**HexCer 18:1;O3/24:0;(2OH)**

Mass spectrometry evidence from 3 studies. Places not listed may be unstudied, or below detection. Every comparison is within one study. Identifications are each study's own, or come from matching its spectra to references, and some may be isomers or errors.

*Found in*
latex (Hevea brasiliensis) [1 study]
latex (Hevea guianensis) [1 study]
latex (Hevea pauciflora) [1 study]
latex (Hevea spruceana) [1 study]
jejunum lumen (Homo sapiens) [1 study]
stool (Homo sapiens) [1 study]